## Zymomonas mobilis ZMO0947, Glycosyl transferase family 2

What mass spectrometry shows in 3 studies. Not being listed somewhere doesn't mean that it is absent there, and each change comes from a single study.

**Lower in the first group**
cellobiose-adapted growth vs glucose growth — cell pellets of Zymomonas mobilis ZM4 expressing Caulobacter crescentus glycosyl hydrolase GH3 — 1.6-fold (n=3)
aerobic vs anaerobic growth, rich medium, stationary phase — Zymomonas mobilis ZM4 cells grown in rich medium with glucose — 1.8-fold (n=3)
50% hydrolysate vs minimal medium — Zymomonas mobilis ZM4 cultures grown anaerobically — 1.9-fold (n=3)
100% hydrolysate vs minimal medium — Zymomonas mobilis ZM4 cultures grown anaerobically — 3.3-fold (n=3)